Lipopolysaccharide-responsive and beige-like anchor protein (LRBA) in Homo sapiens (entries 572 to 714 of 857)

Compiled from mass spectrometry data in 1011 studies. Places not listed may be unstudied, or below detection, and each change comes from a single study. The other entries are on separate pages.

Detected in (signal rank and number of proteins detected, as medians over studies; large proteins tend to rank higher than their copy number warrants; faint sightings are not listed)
- fibroblasts (Homo sapiens with Human betaherpesvirus 5) — #3400 of 6900 (1 study)
- blood outgrowth endothelial cells — #3800 of 8300 (1 study)
- pluripotent stem cells — #3100 of 5600 (1 study)
- KURAMOCHI cells — #3000 of 5100 (1 study)
- myotubes — #2900 of 4800 (1 study)
- dermal lymphatic endothelial cells — #2900 of 4600 (1 study)
- diffuse intrinsic pontine glioma cells — #2600 of 3800 (1 study)
- neutrophils — #2700 of 4100 (2 studies, 2000 to 3400)
- pluripotent stem cell-derived neurons — #2700 of 4100 (1 study)
- aortic smooth muscle cells — #3100 of 5300 (1 study)
- ES-2 cells — #3000 of 4800 (1 study)
- HFFF-TERT fibroblasts (Homo sapiens with human cytomegalovirus) — #3400 of 5800 (1 study)
- substantia nigra — #3200 of 5200 (1 study)
- urinary bladder — #3000 of 4600 (1 study)
- HCC1937 cells — #2800 of 4100 (1 study)
- temporal artery — #2900 of 4200 (1 study)
- HFF-1 cells (Homo sapiens with Human betaherpesvirus 5) — #3200 of 5100 (1 study)
- PEO1 cells — #3600 of 6300 (1 study)
- SK-MEL-239 cells — #3100 of 4700 (1 study)
- HUVEC-CS cells — #3600 of 5900 (1 study)
- MV4-11 cells — #4000 of 7400 (3 studies, 2600 to 4300)
- white matter — #3900 of 6900 (1 study)
- brain — #3700 of 6300 (1 study)
- BE(2)-C cells — #4100 of 7400 (1 study)
- valve interstitial cells — #4200 of 7600 (1 study)
- cholangiocytes — #4200 of 7500 (1 study)
- MelJuSo cells — #4000 of 6700 (1 study)
- BJ-5ta cells — #3900 of 6400 (1 study)
- thoracic aorta — #4000 of 6800 (1 study)
- tumor pericytes — #3600 of 5600 (1 study)
- U1 cells (Homo sapiens with Human immunodeficiency virus 1) — #3900 of 6400 (1 study)
- differentiated neural progenitor cells — #3900 of 5900 (1 study)
- AC16 cells — #4100 of 6500 (2 studies, 4000 to 4200)
- iPSC-derived endothelial cells — #4500 of 6700 (1 study)
- OECM-1 cells — #4500 of 6700 (1 study)
- IMR-90 cells — #4800 of 7500 (1 study)
- iPSC-derived dopaminergic neurons — #5600 of 8800 (1 study)

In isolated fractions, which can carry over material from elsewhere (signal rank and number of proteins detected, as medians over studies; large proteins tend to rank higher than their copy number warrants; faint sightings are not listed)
- LNCaP cells, extracellular vesicles — #75 of 3800 (1 study)
- K562 cells, NP-40-soluble fraction — #340 of 5400 (1 study)
- plasma cells, cell surface — #290 of 3500 (1 study)
- virions (Zaire ebolavirus with Homo sapiens) — #280 of 3300 (1 study)
- PC-3 cells, extracellular vesicles — #330 of 3600 (1 study)
- OVCAR-8 cells, cell surface — #230 of 1300 (1 study)
- platelets, secretome — #320 of 1900 (1 study)
- DiFi cells, extracellular nanoparticles — #280 of 1300 (1 study)
- metastatic melanoma tissue, extracellular vesicles — #620 of 6000 (1 study)
- HCT116 cells, cytoplasm — #530 of 3000 (2 studies, 380 to 680)
- blood plasma, extracellular vesicles — #520 of 2700 (2 studies, 390 to 660)
- engineered vascular tissue, ECM-enriched extract (guanidine) — #960 of 7800 (1 study)
- Expi293F cells, extracellular vesicles — #590 of 2900 (1 study)
- engineered vascular tissue, soluble extract — #1100 of 8100 (1 study)
- HEK293 cells, cytosol — #750 of 3500 (1 study)
- HBEC34-KT cells, culture medium — #1000 of 5000 (1 study)
- NCI-H358 tumoroids, extracellular matrix extract — #720 of 2500 (1 study)
- ARH-77 cells, cell surface — #720 of 2500 (1 study)
- NCI-H358 cells in decellularized lung scaffold, extracellular matrix extract (Homo sapiens with Rattus norvegicus) — #780 of 3000 (1 study)
- Huh7 cells, cytoplasm — #1200 of 5700 (1 study)
- HEK293 cells, soluble fraction — #1100 of 4300 (1 study)
- bronchial epithelial cells, mucus — #1100 of 4000 (1 study)
- HCT116 cells, membranes — #1100 of 3800 (1 study)
- Jurkat cells, extracellular vesicles — #1300 of 4600 (1 study)
- nasal epithelial cells, mucus — #1200 of 4000 (1 study)
- fibroblasts, cytosol (Homo sapiens with Murine respirovirus) — #1400 of 5900 (1 study)
- fibroblasts, cytosol — #1500 of 6100 (1 study)
- HEK293F cells, cytoplasm — #1500 of 5700 (1 study)
- HEK293T cells, microsomes — #1800 of 6400 (1 study)

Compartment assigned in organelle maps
- cytosol (UniProt gives cell membrane and endoplasmic reticulum) — U2OS cells, NCI-H727 cells, Flp-In 293 cells, CFBE41o- cells, A549 cells
- cytosol, including cytoskeleton (UniProt gives cell membrane and endoplasmic reticulum) — HCC827 cells, NCI-H322 cells

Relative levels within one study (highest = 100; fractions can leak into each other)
- HCC1419 cells 100, BT-20 cells 75, T47D cells 49, HCC38 cells 39, down to MDA-MB-157 cells 28
- induced pluripotent stem cells 100, embryoid bodies 67, foreskin fibroblasts 42
- embryonic stem cells 100, embryoid bodies 92, foreskin fibroblasts 53
- embryoid bodies 100, embryonic stem cells 81, foreskin fibroblasts 50
- EBV B lymphoblastoid cells cell surface 100, BEL-1 cells cell surface 25, TOM-1 cells cell surface 24, BV-173 cells cell surface 24, down to RS4;11 cells cell surface 11
- SET-2 cells 100, ME-1 cells 55, SD-1 cells 44, Kasumi-1 cells 36, down to NB4 cells 10
- SH-4 cells 100, SK-MEL-1 cells 89, G-361 cells 71, SK-MEL-3 cells 52, down to A375 cells 26
- CCRF-SB cells 100, RPMI-8402 cells 89, TALL-104 cells 70, P12-ICHIKAWA cells 67, down to DND-41 cells 20
- CCRF-SB cells 100, RPMI-8402 cells 83, P12-ICHIKAWA cells 79, COG-LL-356h cells 77, down to DND-41 cells 33
- TT cells 100, COR-L24 cells 41, SU.86.86 cells 30, KYSE-270 cells 11
- embryonic stem cells 100, 2102Ep cells 26, foreskin fibroblasts 10
- induced pluripotent stem cells 100, HUVEC 25, iPSC-derived endothelial cells 18
- HCT116 cells 100, HEK293T cells 55, RPE1 cells 47, U2OS cells 14
- HepG2 cells 100, HuH-6 cells 80, Huh7 cells 75, Hep3B cells 74, down to SNU-387 cells 33
- MCF7 cells 100, SK-MEL-2 cells 76, K562 cells 75, NCI-H2030 cells 42, down to SK-MEL-147 cells 22
- HPAC cells 100, Panc 10.05 cells 50, AsPC-1 cells 48, SW1990 cells 46, down to PANC-1 cells 24
- LNCaP cells 100, HepG2 cells 48, RKO cells 37, Jurkat cells 34, down to U2OS cells 4
- HepG2 cells 100, Huh-6 cells 80, Huh7 cells 75, Hep3B cells 74, down to SNU-387 cells 33
- NIH:OVCAR-3 cells 100, OVSAHO cells 76, CaOV3 cells 75, IGROV1 cells 74, down to SK-OV-3 cells 27
- fractions of neural stem cells: cytosol 100, whole 92, nucleus 44
- K562 cells 100, NOMO-1 cells 76, MOLM-16 cells 48
- MCF10A cells 100, MDA-MB-231 cells 54, BT-549 cells 2
- fractions of HEK293T cells: SEC61b-positive ER membrane vesicles 100, whole 70, microsomes 54

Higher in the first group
- 22Rv1 prostate cancer cells vs benign RWPE-1 cells, both in MEM [human 22Rv1 prostate cancer cells vs human RWPE-1 benign prostate epithelial cells]: 1.6-fold (n=3)
- triple-negative breast tumor vs matched adjacent non-tumor tissue [surgically resected breast tissue from patients with triple-negative breast cancer]: 1.9-fold (n=9)
- SARS-CoV-2 infection (24 h) vs mock [human Calu-3 cells]: 1.5-fold (n=3)
- colon tumour vs non-tumour mucosa [extracellular vesicles isolated from the interstitium of human colon tissue]: 1.8-fold (n=10)
- 60 days of differentiation vs undifferentiated stem cells [human neocortex-derived neuroepithelial stem cell cultures]: 2-fold (n=3)
- 90 days of differentiation vs undifferentiated stem cells [human neocortex-derived neuroepithelial stem cell cultures]: 2-fold (n=3)
- doxycycline-induced EWSR1-FLI1 knockdown vs untreated [human EW-7 Ewing sarcoma cells with doxycycline-inducible EWSR1-FLI1 shRNA]: 1.5-fold (n=3)
- 5 µM FRB44 vs untreated [patient-derived GNS166 glioma stem cells cultured as adherent neural stem cell cultures]: 1.8-fold (n=4)
- 5 µM FRB56 vs untreated [patient-derived GNS166 glioma stem cells cultured as adherent neural stem cell cultures]: 1.7-fold (n=4)
- day 12 of hepatogenic differentiation vs day 0 undifferentiated [human induced pluripotent stem cells undergoing hepatogenic differentiation]: 1.8-fold (n=4)
- day 12 of HC3X differentiation vs day 0 undifferentiated [human induced pluripotent stem cells undergoing hepatogenic differentiation]: 2.1-fold (n=4)
- day 20 of HC3X differentiation vs day 0 undifferentiated [human induced pluripotent stem cells undergoing hepatogenic differentiation]: 1.6-fold (n=4)
- HCMV infection (72 h) vs mock, in ZAP knockout cells [human HFF-1 foreskin fibroblasts]: 1.5-fold (n=4)
- induced hepatocytes vs iPSCs, both control [induced hepatocytes differentiated from human iPSCs in culture vs human induced pluripotent stem cells]: 2.1-fold (n=5)
- iPSC 201B7 vs parental dermal fibroblasts [human induced pluripotent stem cells 201B7 vs human dermal fibroblasts HDF1388 in culture]: 11-fold (n=3)
- ATP6V1E1 knockdown vs non-targeting control [lysosomes isolated by Lyso-IP from human K562 CRISPRi cells (total lysosomal extract)]: 1.4-fold (n=3)
- imatinib-resistant ImR vs parental K562, both drug-free [human K562 chronic myeloid leukemia cells and their imatinib-resistant derivative ImR]: 1.5-fold (n=4)
- differentiation day 3 (72 h) vs proliferating myoblasts (day -1) [immortalized human KM155C25 skeletal muscle satellite cells]: 1.6-fold (n=3)
- differentiation day 4 (96 h) vs proliferating myoblasts (day -1) [immortalized human KM155C25 skeletal muscle satellite cells]: 1.8-fold (n=3)
- LNCaP prostate cancer cells vs benign RWPE-1 cells, both in MEM [human LNCaP prostate cancer cells vs human RWPE-1 benign prostate epithelial cells]: 2.8-fold (n=3)
- lung adenocarcinoma vs squamous cell carcinoma [formalin-fixed paraffin-embedded non-small cell lung cancer tissue]: 1.9-fold (n=14)
- long-term estrogen-deprived (LTED) vs parental, both serum-starved and unstimulated [human MCF7 breast cancer cells]: 1.7-fold (n=3)
- long-term estrogen-deprived (LTED) cells in their own estrogen-free medium vs parental cells in normal medium [human MCF7 breast cancer cells]: 1.9-fold (n=3)
- long-term estrogen deprivation vs parental regular medium [human MCF7 breast cancer cells]: 2.1-fold (n=3)
- day 10 vs day 1 of differentiation, without IGF1 [primary human myotubes differentiated in culture from skeletal muscle myoblasts in serum-free medium]: 6.9-fold (n=4)
- day 10 vs day 1 of differentiation, with IGF1 [primary human myotubes differentiated in culture from skeletal muscle myoblasts in serum-free medium]: 6.2-fold (n=4)
- differentiated vs undifferentiated, wild type [human SH-SY5Y neuroblastoma cells]: 2-fold (n=3)
- 2% DMSO vs N2B27 medium without DMSO [human naive pluripotent stem cells differentiated in 2D culture toward trophectoderm]: 1.9-fold
- reconditioning with whole blood vs decellularized [tissue-engineered human veins]: 1.3-fold (n=15)

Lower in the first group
- PRDX6 knockdown vs control siRNA, both with 4 Gy ionizing radiation [human A549 lung carcinoma cells]: 1.8-fold (n=3)
- EBV infection (2 days) vs uninfected [primary B cells isolated from human peripheral blood and cultured]: 1.4-fold (n=3)
- EBV infection (4 days) vs uninfected [primary B cells isolated from human peripheral blood and cultured]: 1.4-fold (n=3)
- BT-549 triple-negative breast cancer cells vs non-tumorigenic MCF-10A cells [human BT-549 breast cancer cells vs human MCF-10A breast epithelial cells]: 38-fold (n=9)
- day 43 vs day 0 of differentiation [human cerebral organoids derived from stem cells]: 1.5-fold (n=4)
- day 120 vs day 0 of differentiation [human cerebral organoids derived from stem cells]: 1.9-fold (n=4)
- interferon gamma (600 ng/ml, 48 h) vs DMSO vehicle control [colorectal cancer patient-derived organoid cells expanded in culture]: 1.4-fold (n=3)
- cortical organoids (IDMA medium) vs undifferentiated iPSCs [10-week cortical organoids differentiated from human induced pluripotent stem cells vs human induced pluripotent stem cells (UCLiOO017-A-1 line)]: 24-fold (n=3)
- cortical organoids (BrainPhys medium) vs undifferentiated iPSCs [10-week cortical organoids differentiated from human induced pluripotent stem cells vs human induced pluripotent stem cells (UCLiOO017-A-1 line)]: 63-fold (n=3)
- embryoid bodies vs iPSCs [embryoid bodies differentiated from human hi12 iPSCs vs human hi12 induced pluripotent stem cells]: 1.5-fold (n=3)
- doxycycline-induced EWSR1-ERG knockdown vs untreated [human EW-3 Ewing sarcoma cells with doxycycline-inducible EWSR1-ERG shRNA]: 1.7-fold (n=3)
- gefitinib-resistant HCC827/GR vs parental HCC827 [human HCC827 lung adenocarcinoma cells]: 1.5-fold (n=3)
- narciclasine (24 h) vs DMSO [human HMC3 microglial cells]: 1.7-fold (n=3)
- PSTK knockout vs wild type, both treated with BSO [human HT-1080 cells]: 2.1-fold (n=5)
- day 7 vs day 0 of differentiation [human imBMEP-A immortalized bone marrow erythroid progenitor cells]: 4.1-fold (n=8)
- DMAG-17 (3 days) vs untreated [proliferative early-passage human IMR90 lung fibroblasts]: 1.8-fold (n=3)
- Ngn2-induced neurons (18 days) vs hiPSCs [human hiPSC-derived Ngn2-induced neurons vs human hiPSCs]: 4.8-fold (n=2)
- day 4 vs day 0 of neuronal differentiation [H9 human embryonic stem cells differentiating into induced neurons by NGN2 induction]: 1.4-fold (n=2)
- day 6 vs day 0 of neuronal differentiation [H9 human embryonic stem cells differentiating into induced neurons by NGN2 induction]: 1.8-fold (n=2)
- day 8 vs day 0 of neuronal differentiation [H9 human embryonic stem cells differentiating into induced neurons by NGN2 induction]: 2.4-fold (n=2)
- day 10 vs day 0 of neuronal differentiation [H9 human embryonic stem cells differentiating into induced neurons by NGN2 induction]: 2.6-fold (n=2)
- day 12 vs day 0 of neuronal differentiation [H9 human embryonic stem cells differentiating into induced neurons by NGN2 induction]: 2.6-fold (n=2)
- 9 days of differentiation vs undifferentiated iPSCs [human iPSC-derived NGN2-induced glial-free excitatory neurons (igNeurons) differentiated from iPSCs]: 3.4-fold (n=3)